## Caenorhabditis elegans lmd-3, LysM Domain (Peptidoglycan binding) protein

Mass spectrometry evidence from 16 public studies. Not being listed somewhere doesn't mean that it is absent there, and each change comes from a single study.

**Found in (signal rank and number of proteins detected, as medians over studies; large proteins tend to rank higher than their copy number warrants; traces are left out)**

* dauer larva [#1300 of 3100 (1 study)]
* whole organism [#1700 of 4100 (6 studies, 1400 to 2600)]
* whole animal [#2300 of 5000 (3 studies, 2000 to 2600)]
* young adult [#2500 of 5200 (2 studies, 1700 to 3200)]
* whole body [#2800 of 5100 (4 studies, 2300 to 3300)]

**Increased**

* daf-2(e1370) vs wild type, both at day 15 of adulthood [whole adult C. elegans worms]: 1.5-fold (n=4)

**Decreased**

* L3 larvae (exiting dauer) vs dauer larvae [whole daf-2(e1370) mutant Caenorhabditis elegans larvae]: 5.2-fold (n=3)